Title: Atrnl1 (Attractin like 1), Rattus norvegicus

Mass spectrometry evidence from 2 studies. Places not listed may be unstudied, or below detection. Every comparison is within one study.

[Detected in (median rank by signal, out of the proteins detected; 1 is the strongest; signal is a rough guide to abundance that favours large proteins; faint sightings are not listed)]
- frontal cortex: no. 2900 of 6700 (1 study)

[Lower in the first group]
- membrane-enriched fraction of rat L6 myoblast cell line differentiated into myotubes | 3 days of differentiation vs undifferentiated myoblasts | 1.6× (n=3)
- membrane-enriched fraction of rat L6 myoblast cell line differentiated into myotubes | 7-day myotubes vs undifferentiated myoblasts | 1.7× (n=3)